XP_020950368.1 U1 small nuclear ribonucleoprotein 70 kDa in Sus scrofa

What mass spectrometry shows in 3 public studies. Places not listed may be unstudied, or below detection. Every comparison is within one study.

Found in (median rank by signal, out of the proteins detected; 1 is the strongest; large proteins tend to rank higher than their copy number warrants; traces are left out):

muscle satellite cells | no. 1300 of 2700 (1 study)
heart | no. 1100 of 1700 (1 study)
skeletal muscle | no. 1400 of 2100 (1 study)